# Protein TIC 20-II, chloroplastic (TIC20-II) in Arabidopsis thaliana

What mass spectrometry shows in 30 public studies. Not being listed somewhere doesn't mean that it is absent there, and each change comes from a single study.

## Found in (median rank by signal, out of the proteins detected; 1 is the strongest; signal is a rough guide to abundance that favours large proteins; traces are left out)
seed | no. 800 of 7800 (1 study)
rosette | no. 670 of 4600 (2 studies, 590 to 740)
shoot | no. 1500 of 4800 (4 studies, 370 to 2000)
leaf | no. 1200 of 3100 (3 studies, 1200 to 1900)
cultured cells | no. 1700 of 5100 (2 studies, 1400 to 1900)
seedling | no. 1900 of 4700 (9 studies, middle half 1800 to 2500)
root | no. 2500 of 7600 (3 studies, 940 to 2700)
leaf epidermis | no. 2000 of 3700 (1 study)
seedling (Arabidopsis thaliana with Actinacidiphila cocklensis) | no. 1600 of 2400 (1 study)
seedling (Arabidopsis thaliana with Actinacidiphila bryophytorum) | no. 1600 of 2400 (1 study)
whole plant | no. 2600 of 4800 (4 studies, 1900 to 3100)
leaf epidermis (Arabidopsis thaliana with Fusarium graminearum) | no. 2400 of 3600 (1 study)

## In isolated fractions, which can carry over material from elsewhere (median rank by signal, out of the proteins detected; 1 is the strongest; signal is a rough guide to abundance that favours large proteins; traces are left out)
leaf, membranes | no. 300 of 1500 (1 study)
seed, polysomes | no. 690 of 5300 (1 study)
shoot, thylakoids | no. 610 of 2600 (1 study)
seed, monosomes | no. 1900 of 6300 (1 study)

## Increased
72 h white light vs 0 h (etiolated) — whole seedlings of Arabidopsis thaliana Col-0 grown 3 days in the dark — 78x (n=3)
96 h white light vs 0 h (etiolated) — whole seedlings of Arabidopsis thaliana Col-0 grown 3 days in the dark — 8.9x (n=3)
lon1-1 mutant vs wild type Col-0 — 8-day-old dark-grown seedlings of Arabidopsis thaliana — 1.7x (n=3)

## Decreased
carbon starvation vs control with carbon — Arabidopsis thaliana Col-0 plants — 1.7x (n=4)
nitrogen starvation vs control with nitrogen — Arabidopsis thaliana Col-0 plants — 11x (n=4)
carbon starvation vs control with carbon, in atg5 knockout — Arabidopsis thaliana plants — 1.7x (n=4)
nitrogen starvation vs control with nitrogen, in atg5 knockout — Arabidopsis thaliana plants — 2.1x (n=4); this study has 3 more such comparisons